P01679 Ig kappa chain V-VI region J539 in Mus musculus

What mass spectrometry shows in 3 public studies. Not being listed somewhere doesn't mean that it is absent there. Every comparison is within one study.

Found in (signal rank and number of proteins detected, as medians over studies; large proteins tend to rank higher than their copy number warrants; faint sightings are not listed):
* synovial fluid | #820 of 2000 (1 study)

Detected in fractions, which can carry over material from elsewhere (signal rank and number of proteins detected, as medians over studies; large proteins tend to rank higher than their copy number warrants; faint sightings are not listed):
* blood serum, extracellular vesicles (Mus musculus with Leishmania infantum) | #32 of 280 (1 study)

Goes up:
* DSS colitis day 80 vs healthy, in decellularized extracellular matrix of colon from mice: quantified only in DSS day 80 (n=5)